== At2g39530 (CASP-like protein 4D1), Arabidopsis thaliana ==

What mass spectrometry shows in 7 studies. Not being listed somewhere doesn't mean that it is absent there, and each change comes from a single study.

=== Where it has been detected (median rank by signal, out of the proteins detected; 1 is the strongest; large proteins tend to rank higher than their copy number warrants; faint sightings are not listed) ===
* root: #1400 of 7100 (4 studies, 720 to 3300)

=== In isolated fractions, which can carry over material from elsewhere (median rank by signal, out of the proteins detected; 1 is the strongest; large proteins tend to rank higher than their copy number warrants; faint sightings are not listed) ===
* root, plasma membrane: #940 of 4800 (1 study)

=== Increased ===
* nitrogen starvation vs control with nitrogen, in atg5 knockout, in Arabidopsis thaliana plants: quantified only in atg5 N starvation (n=4)
* nitrogen starvation vs control with nitrogen, in atg7 knockout, in Arabidopsis thaliana plants: quantified only in atg7 N starvation (n=4)

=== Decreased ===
* lon1-1 mutant vs wild type Col-0, in 8-day-old dark-grown seedlings of Arabidopsis thaliana: 1.6-fold (n=3)